## KH domain-containing protein (At1g33680) in Arabidopsis thaliana

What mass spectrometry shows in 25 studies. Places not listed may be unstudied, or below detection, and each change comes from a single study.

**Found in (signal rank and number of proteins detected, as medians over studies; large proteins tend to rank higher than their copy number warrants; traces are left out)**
- embryo	#750 of 1900 (1 study)
- cultured cells	#1100 of 3500 (3 studies, 1100 to 2300)
- mature pollen	#1700 of 3700 (1 study)
- cell suspension culture	#2400 of 4800 (1 study)
- seedling	#2600 of 5600 (8 studies, middle half 2400 to 3000)
- root	#3100 of 7800 (2 studies, 1000 to 5200)
- rosette	#2300 of 3600 (2 studies, 1100 to 3600)
- whole plant	#3100 of 4900 (3 studies, 1800 to 3100)
- seed	#5400 of 7800 (1 study)

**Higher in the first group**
- phosphate vs phosphite, in Arabidopsis thaliana suspension cell cultures: 2× (n=4)
- pNHP1 line vs wild type, in leaves of 28-day-old Arabidopsis thaliana plants: 1.9× (n=3)
- pNHP2 line vs wild type, in leaves of 28-day-old Arabidopsis thaliana plants: 1.9× (n=3)

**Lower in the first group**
- 72 h white light vs 0 h (etiolated), in whole seedlings of Arabidopsis thaliana Col-0 grown 3 days in the dark: 1.9× (n=3)
- carbon starvation vs control with carbon, in Arabidopsis thaliana Col-0 plants: 2.9× (n=4)
- carbon starvation vs control with carbon, in atg5 knockout, in Arabidopsis thaliana plants: 4.7× (n=4)
- nitrogen starvation vs control with nitrogen, in atg5 knockout, in Arabidopsis thaliana plants: 2× (n=4)
- carbon starvation vs control with carbon, in atg7 knockout, in Arabidopsis thaliana plants: 3.7× (n=4); this study has 3 more such comparisons

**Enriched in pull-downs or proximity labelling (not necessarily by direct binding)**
- U1 snRNA pull-down vs lacZ control oligonucleotide, in formaldehyde-crosslinked seedlings of Arabidopsis thaliana, snRNA pull-downs with biotinylated antisense oligonucleotides: quantified only in U1 snRNA (n=3)
- GFP-AGO1 pull-down vs Col-0 (no GFP) control pull-down, both after 1 h at 37°C, in anti-GFP pull-downs from Arabidopsis thaliana seedlings: quantified only in GFP-AGO1 bait (n=4)
- PININ-TurboID vs TurboID-YFP control, in streptavidin pull-downs from 10-day-old Arabidopsis thaliana seedlings: 3.7× (n=3)